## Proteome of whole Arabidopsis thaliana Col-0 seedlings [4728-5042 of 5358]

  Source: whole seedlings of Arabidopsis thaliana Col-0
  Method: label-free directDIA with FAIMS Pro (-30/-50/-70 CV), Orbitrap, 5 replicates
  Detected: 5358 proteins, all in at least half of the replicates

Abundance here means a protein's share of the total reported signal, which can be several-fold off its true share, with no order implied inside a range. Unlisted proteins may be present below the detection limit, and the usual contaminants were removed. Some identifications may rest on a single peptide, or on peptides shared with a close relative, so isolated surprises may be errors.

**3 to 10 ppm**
  4-coumarate--CoA ligase 3 (4CL3)
  4-coumarate--CoA ligase-like 9 (4CLL9)
  Choline/ethanolaminephosphotransferase 1 (AAPT1/AAPT2)
  ABC transporter G family member 22 (ABCG22)
  AT-hook motif nuclear-localized protein 9 (AHL9)
  C-terminal binding protein AN (AN)
  AP-5 complex subunit mu (AP5M)
  Pumilio homolog 3 (APUM3)
  Apyrase 2 (APY2)
  AT-rich interactive domain-containing protein 6 (ARID6)
  ADP-ribosylation factor-like protein 2 (ARL2)
  ADP-ribosylation factor-like protein 8c (ARL8C)
  Actin-related protein 7 (ARP7)
  guanylate-binding family protein (AT1G03830.1)
  1-aminocyclopropane-1-carboxylate oxidase homolog 6 (At1g04350)
  myosin heavy chain%2C embryonic smooth protein (AT1G05320)
  ATPase family AAA domain-containing protein At1g05910 (At1g05910)
  ENHANCED DISEASE RESISTANCE-like protein (DUF1336) (At1g06050)
  Peptidase S24/S26A/S26B/S26C family protein (AT1G06200)
  Nardilysin-like (At1g06900)
  RNA cytidine acetyltransferase 1 (At1g10490)
  transmembrane protein (AT1G10990)
  (thale cress) hypothetical protein (At1g13690)
  Transmembrane emp24 domain-containing protein p24delta7 (At1g14010)
  IAP-like protein 1 (AT1G17210.1)
  Regulator of Vps4 activity in the MVB pathway protein (AT1G25420)
  Arabinanase/levansucrase/invertase (At1g26761)
  Probable methyltransferase PMT18 (At1g33170)
  electron transporter%2C putative (DUF179) (At1g33780)
  pre-rRNA-processing TSR1-like protein (At1g42440)
  IMS import disulfide relay-system CHCH-CHCH-like Cx9C domain-containing protein (AT1G47278)
  calcium-dependent lipid-binding family protein (AT1G48090)
  Probable LRR receptor-like serine/threonine-protein kinase At1g56140 (At1g56140)
  embryo defective 1303 (AT1G56200.1)
  Phosphoglycerate mutase-like protein 2 (At1g58280)
  Flavin-containing monooxygenase FMO GS-OX-like 4 (At1g62600)
  Probable disease resistance protein At1g63360 (At1g63360)
  O-glucosyltransferase-like protein (DUF821) (AT1G63420)
  nucleolar protein (AT1G63810)
  Restriction endonuclease%2C type II-like superfamily protein (AT1G67660)
  PAS domain-containing protein tyrosine kinase family protein (AT1G67890.1)
  Protein BIG GRAIN 1-like E (At1g69160)
  Nuclear transport factor 2 (NTF2) family protein with RNA binding (RRM-RBD-RNP motifs) domain-containing protein (AT1G69250)
  chromosome-partitioning protein%2C putative (DUF639) (AT1G71240)
  Lung seven transmembrane receptor family protein (At1g72480)
  nucleoporin protein Ndc1-Nup protein (At1g73240)
  transmembrane protein (AT1G75360)
  Ankyrin repeat family protein (At2g03430)
  Signal peptidase complex subunit 1 (At2g22425)
  cytochrome b6f complex subunit (petM) (AT2G26500)
  Pollen Ole e 1 allergen and extensin family protein (AT2G27385)
  Uncharacterized protein At2g27730, mitochondrial (At2g27730)
  subtilisin-like protease (At2g33585)
  FAD/NAD(P)-binding oxidoreductase family protein (AT2G35660.1)
  mitochondrial substrate carrier family protein (At2g35800)
  transcriptional activator (DUF662) (AT2G36410)
  Transducin/WD40 repeat-like superfamily protein (AT2G37160)
  Uncharacterized protein At2g38790 (At2g38790)
  Uncharacterized protein At2g39795, mitochondrial (At2g39795)
  flocculation FLO11-like protein (AT2G40070)
  alpha/beta-Hydrolases superfamily protein (AT2G44970)
  NADH dehydrogenase [ubiquinone] iron-sulfur protein 5-A (At2g47690/At3g62790)
  trafficking protein particle complex subunit-like protein (AT2G47960.1)
  ARM repeat superfamily protein (At3g02710)
  Low-density receptor-like protein (AT3G02900)
  WEB family protein At3g02930, chloroplastic (At3g02930)
  Putative metallophosphoesterase At3g03305 (At3g03305)
  PPPDE putative thiol peptidase family protein (AT3G07090)
  Coatomer subunit zeta-2 (At3g09800)
  SEC14 cytosolic factor family protein / phosphoglyceride transfer family protein (At3g10210)
  transmembrane/coiled-coil protein (Protein of unknown function DUF106%2C transmembrane) (At3g12030)
  cilia/flagella-associated protein (At3g12300)
  evolutionarily conserved C-terminal region 5 (AT3G13060)
  cytochrome P450%2C family 72%2C subfamily A%2C polypeptide 9 (AT3G14630.1)
  transmembrane protein (At3g15110)
  Tetratricopeptide repeat (TPR)-like superfamily protein (At3g16760)
  At3g17160 (At3g17160)
  Radical SAM superfamily protein (At3g19630)
  Probable histone H2A.2 (At3g20670)
  RNA methyltransferase family protein (At3g21300)
  dynein beta chain%2C ciliary protein (At3g21400)
  alpha/beta-Hydrolases superfamily protein (AT3G24420.1)
  Eukaryotic aspartyl protease family protein (At3g25700)
  S-adenosyl-L-methionine-dependent methyltransferases superfamily protein (At3g27230)
  PPR containing protein (DUF179) (AT3G29240)
  Haloacid dehalogenase-like hydrolase (HAD) superfamily protein (AT3G29760)
  Cytochrome P450 superfamily protein (At3g32047)
  Transducin family protein / WD-40 repeat family protein (AT3G33530)
  SAUR-like auxin-responsive protein family (AT3G43120.1)
  E3 UFM1-protein ligase 1 homolog (At3g46220)
  Glycosyl hydrolase family protein (AT3G47000)
  transcription regulator/ zinc ion binding protein (At3g47610)
  Probable Ufm1-specific protease (At3g48380)
  GDSL esterase/lipase At3g48460 (At3g48460)
  Uncharacterized protein (AT3G50370)
  NAD(P)-binding Rossmann-fold superfamily protein (At3g50560)
  D-aminoacid aminotransferase-like PLP-dependent enzymes superfamily protein (AT3G54970)
  Ypt/Rab-GAP domain of gyp1p superfamily protein (AT3G55020)
  Protein kinase superfamily protein (At3g59110)
  metal ion-binding protein (AT3G62010)
  RING/U-box superfamily protein (At3g62240)
  alpha/beta-Hydrolases superfamily protein (AT3G62860.1)
  Protein WHAT'S THIS FACTOR 1 homolog, chloroplastic (At4g01037)
  WAT1-related protein At4g01450 (At4g01450)
  BTB/POZ domain-containing protein At4g08455 (At4g08455)
  Transducin/WD40 repeat-like superfamily protein (AT4G11270)
  hAT transposon superfamily (AT4G15020.1)
  suppressor (AT4G18070)
  Transducin/WD40 repeat-like superfamily protein (AT4G18905)
  Ankyrin repeat family protein (AT4G19150)
  Pectin lyase-like superfamily protein (At4g23500)
  DNA topoisomerase%2C type IA%2C core (AT4G31210)
  Vacuolar import/degradation%2C Vid27-related protein (At4g33400)
  Ribosomal protein L23/L15e family protein (At4g39880)
  PAN domain-containing protein At5g03700 (At5g03700)
  At5g05360 (AT5G05360)
  LETM1-like protein (AT5G06220)
  HXXXD-type acyl-transferase family protein (At5g07860)
  zinc finger CCCH domain protein (AT5G08450.1)
  Splicing factor%2C CC1-like protein (At5g09880)
  Protein kinase family protein (AT5G09890)
  Protein RRC1-like (At5g10800)
  Mitochondrial substrate carrier family protein (AT5G15640)
  Probable receptor-like protein kinase At5g18500 (At5g18500)
  calcium-binding EF hand family protein (At5g28830)
  Sucrase/ferredoxin-like family protein (AT5G40510.1)
  Putative ion channel POLLUX-like 2 (At5g43745)
  Glutathione S-transferase family protein (AT5G44000)
  transmembrane protein%2C putative (DUF594) (AT5G45480.1)
  Probably inactive leucine-rich repeat receptor-like protein kinase At5g48380 (At5g48380)
  SIN-like family protein (At5g49530)
  RNA polymerase II degradation factor (AT5G53620)
  Uncharacterized protein (AT5G56850)
  Zinc finger CCCH domain-containing protein 64 (At5g56900)
  DEAD-box ATP-dependent RNA helicase (AT5G57000)
  Calcineurin-like metallo-phosphoesterase superfamily protein (AT5G58200)
  scarecrow-like transcription factor 11 (SCL11) (At5g59460)
  Chaperone DnaJ-domain superfamily protein (AT5G59610)
  Sec14p-like phosphatidylinositol transfer family protein (AT5G63060.1)
  Octicosapeptide/Phox/Bem1p family protein (At5g64430)
  Chaperone protein dnaJ 13 (ATJ13)
  BRASSINOSTEROID INSENSITIVE 1-associated receptor kinase 1 (BAK1)
  Probable sodium/metabolite cotransporter BASS4, chloroplastic (BASS4)
  Bet1-like SNARE 1-1 (BET11)
  Probable inactive beta-glucosidase 25 (BGLU25)
  BAHD acyltransferase BIA1 (BIA1)
  Brefeldin A-inhibited guanine nucleotide-exchange protein 1 (BIG1)
  Biogenesis of lysosome-related organelles complex 1 subunit 2 (BLOS2)
  Protein BONZAI 1 (BON1)
  Calmodulin-binding transcription activator 6 (CAMTA6)
  Casparian strip membrane protein 1 (CASP1)
  Putative DUF21 domain-containing protein At3g13070, chloroplastic (CBSDUFCH1)
  Carbon catabolite repressor protein 4 homolog 1 (CCR4-1)
  Phosphatidate cytidylyltransferase 1 (CDS1)
  CDT1-like protein b (CDT1B)
  Endochitinase CHI (CHI)
  COP1-interacting protein 7 (CIP7)
  Casein kinase II subunit alpha-3 (CKA3)
  Casein kinase 1-like protein 3 (CKL3)
  Casein kinase 1-like protein 4 (CKL4)
  Cyclin-dependent kinases regulatory subunit 1 (CKS1)
  Chloride channel protein CLC-c (CLC-C)
  Calcium-dependent protein kinase 12 (CPK12)
  RNA polymerase II C-terminal domain phosphatase-like 1 (CPL1)
  Cleavage and polyadenylation specificity factor subunit 2 (CPSF100)
  Ethylene-responsive transcription factor CRF5 (CRF5)
  Cold-responsive protein kinase 1 (CRPK1)
  Protein CROWDED NUCLEI 4 (CRWN4/BCAT5)
  Cellulose synthase-like protein D2 (CSLD2)
  COP9 signalosome complex subunit 5b (CSN5B)
  E3 ubiquitin-protein ligase CSU1 (CSU1)
  Pre-mRNA-splicing factor ATP-dependent RNA helicase DEAH7 (CUV)
  Transmembrane ascorbate ferrireductase 1 (CYB561A)
  Cytochrome P450 705A5 (CYP705A5)
  Cytochrome P450 71A22 (CYP71A22)
  Cytochrome P450 86A1 (CYP86A1)
  Lariat debranching enzyme (DBR1)
  Diacylglycerol kinase 5 (DGK5)
  WD repeat-containing protein DWA2 (DWA2)
  Electron transfer flavoprotein-ubiquinone oxidoreductase, mitochondrial (ETFQO)
  Exocyst complex component EXO70B1 (EXO70B1)
  Expansin-A8 (EXPA8)
  Myrosinase-binding protein 2 (F-ATMBP)
  Protein FORGETTER 1 (FGT1)
  Peptidyl-prolyl cis-trans isomerase FKBP42 (FKBP42)
  Bifunctional fucokinase/GDP-fucose pyrophosphorylase (FKGP)
  Fructokinase-like 2, chloroplastic (FLN2)
  Bifunctional protein FolD 1, mitochondrial (FOLD1)
  Formamidopyrimidine-DNA glycosylase (FPG1)
  Probable galacturonosyltransferase-like 2 (GATL2)
  Galacturonosyltransferase 8 (GAUT8)
  Golgin candidate 2 (GC2)
  Golgin candidate 5 (GC5)
  Protein GRIP (GRIP)
  Glycine-rich protein 3 (GRP3)
  Glycine-rich protein 3 short isoform (GRP3S)
  Transcription factor GTE4 (GTE4)
  Histone deacetylase 19 (HDA19)
  Heptahelical transmembrane protein 1 (HHP1)
  Omega-hydroxypalmitate O-feruloyl transferase (HHT1)
  HIPL1 protein (HIPL1)
  Heavy metal-associated isoprenylated plant protein 26 (HIPP26)
  23.5 kDa heat shock protein, mitochondrial (HSP23.5)
  Immune-associated nucleotide-binding protein 13 (IAN13)
  IAA-amino acid hydrolase ILR1-like 4 (ILL4)
  Importin subunit alpha-3 (IMPA3)
  Protein IQ-DOMAIN 30 (IQD30)
  Protein phosphatase 2C 70 (KAPP)
  Kinesin-like protein KIN-13B (KIN13B)
  Kinesin-like protein KIN-14M (KIN14M)
  RNA polymerase II transcriptional coactivator KIWI (KIWI)
  La-related protein 1A (LARP1A)
  Leucoanthocyanidin dioxygenase (LDOX)
  Late embryogenesis abundant protein 7 (LEA7)
  Lipoxygenase 6, chloroplastic (LOX6)
  WD repeat-containing protein LWD1 (LWD1)
  Transcription factor MAMYB (MAMYB)
  Mediator of RNA polymerase II transcription subunit 13 (MED13)
  Mediator of RNA polymerase II transcription subunit 16 (MED16)
  Adrenodoxin-like protein 1, mitochondrial (MFDX1)
  MMS19 nucleotide excision repair protein homolog (MMS19)
  Mitogen-activated protein kinase 12 (MPK12)
  NAD(P)H-quinone oxidoreductase subunit L, chloroplastic (ndhL)
  Small ribosomal subunit protein mS77 (rPPR2) (NFD5)
  Nuclear transcription factor Y subunit C-1 (NFYC1/NFYC4)
  Nitrate reductase [NADH] 1 (NIA1)
  Protein NRT1/ PTR FAMILY 2.9 (NPF2.9)
  Protein NPGR1 (NPGR1)
  Protein N-terminal glutamine amidohydrolase (NTAQ1)
  Nudix hydrolase 26, chloroplastic (NUDT26)
  Nuclear pore complex protein NUP93A (NUP93A)
  Nuclear pore complex protein NUP96 (NUP96)
  Nuclear pore complex protein NUP98A (NUP98A)
  Outer envelope protein 64, mitochondrial (OM64)
  Pentatricopeptide repeat-containing protein At2g15820, chloroplastic (OTP51)
  Pectin acetylesterase 8 (PAE8)
  Phosphatidate phosphatase PAH2 (PAH2)
  Protein PAT1 homolog 2 (PAT1H2)
  Serine/threonine-protein kinase PBL27 (PBL27)
  Serine/threonine-protein kinase PBS1 (PBS1)
  Pentatricopeptide repeat-containing protein At3g14330 (PCMP-H57)
  Protein disulfide-isomerase 5-1 (PDIL5-1)
  Protein PELOTA 2 (PEL2)
  RNA-binding KH domain-containing protein PEPPER (PEP)
  Peroxidase 44 (PER44)
  Peroxisome biogenesis protein 22 (PEX22)
  Peroxisome biogenesis protein 5 (PEX5)
  Probable 6-phosphogluconolactonase 1 (PGL1)
  Phosphatidylinositol 4-kinase alpha 1 (PI4KA1)
  Protein PIR (PIR)
  Phenolic glucoside malonyltransferase 2 (PMAT2)
  DNA polymerase I B, chloroplastic/mitochondrial (POLIB)
  Pentatricopeptide repeat-containing protein At5g04810, chloroplastic (PPR4)
  Presequence protease 2, chloroplastic/mitochondrial (PREP2)
  Ribose-phosphate pyrophosphokinase 1, chloroplastic (PRS1)
  Photosystem I reaction center subunit II-2, chloroplastic (PSAD2)
  Photosystem II reaction center protein L (psbL)
  Phosphatidylinositol 3,4,5-trisphosphate 3-phosphatase and protein-tyrosine-phosphatase PTEN2A (PTEN2A)
  Probable ubiquitin conjugation factor E4 (PUB1)
  Ubiquitin receptor RAD23b (RAD23B)
  RAF-like serine/threonine-protein kinase 24 (RAF24)
  Retinoblastoma-related protein 1 (RBR1)
  DEAD-box ATP-dependent RNA helicase 52 (RH52)
  E3 ubiquitin-protein ligase RHF2A (RHF2A)
  Homeobox-DDT domain protein RLT1 (RLT1)
  Large ribosomal subunit protein P2x (RPP2C)
  Exosome complex exonuclease RRP44 homolog A (RRP44A)
  Protein SHORT ROOT IN SALT MEDIUM 1 (RSA1)
  Protein root UVB sensitive 6 (RUS6)
  Phosphoinositide phosphatase SAC8 (SAC8)
  Serine carboxypeptidase-like 21 (SCPL21/SCPL20)
  Probable RNA helicase SDE3 (SDE3)
  Peptidyl serine alpha-galactosyltransferase (SERGT1)
  Sialyltransferase-like protein 1 (SIA1)
  SNW/SKI-interacting protein (SKIP)
  SNAP25 homologous protein SNAP33 (SNAP33)
  Protein SUPPRESSOR OF npr1-1, CONSTITUTIVE 1 (SNC1/RPP5)
  Leucine-rich repeat receptor-like serine/threonine/tyrosine-protein kinase SOBIR1 (SOBIR1)
  Sphingosine kinase 1 (SPHK1)
  Protein SRG1 (SRG1)
  Rhodanese-like domain-containing protein 4A, chloroplastic (STR4A)
  SUN domain-containing protein 1 (SUN1)
  Sucrose synthase 5 (SUS5)
  Cysteine--tRNA ligase, chloroplastic/mitochondrial (SYCO)
  Sister chromatid cohesion 1 protein 4 (SYN4)
  Asparagine--tRNA ligase, cytoplasmic 2 (SYNC2)
  Syntaxin-122 (SYP122)
  Transcription initiation factor TFIID subunit 15b (TAF15B)
  Thylakoid membrane protein TERC, chloroplastic (TERC)
  Protein THALLO (THAL)
  Protein TIME FOR COFFEE (TIC)
  Protein TIC 100 (TIC100)
  Short-chain dehydrogenase TIC 32, chloroplastic (TIC32)
  Aquaporin TIP4-1 (TIP4-1)
  Protein TRANSPORT INHIBITOR RESPONSE 1 (TIR1)
  Probable serine/threonine-protein phosphatase 2A regulatory subunit B'' subunit TON2 (TON2)
  S-adenosyl-L-methionine-dependent tRNA 4-demethylwyosine synthase (TYW1)
  Ubinuclein-1 (UBN1)
  Bifunctional UDP-glucose 4-epimerase and UDP-xylose 4-epimerase 3 (UGE3)
  UDP-glycosyltransferase 71D1 (UGT71D1)
  UDP-glycosyltransferase 72B3 (UGT72B3)
  UDP-glycosyltransferase 76B1 (UGT76B1)
  UDP-glycosyltransferase 76C1 (UGT76C1)
  UDP-glycosyltransferase 76E11 (UGT76E11)
  UDP-glycosyltransferase 84A4 (UGT84A4)
  Regulator of nonsense transcripts UPF3 (UPF3)
  Myosin-3 (VIII-A/VIII-1)
  Vacuolar protein sorting-associated protein 28 homolog 2 (VPS28-2)
  Vacuolar protein-sorting-associated protein 33 homolog (VPS33)
  Vacuolar protein sorting-associated protein 60.2 (VPS60-2)
  WPP domain-containing protein 1 (WPP1)
  Myosin-5 (XI-1)
  Xyloglucan endotransglucosylase/hydrolase protein 9 (XTH9)
  Polynucleotide 3'-phosphatase ZDP (ZDP)
  Centromere/kinetochore protein zw10 homolog (ZW10)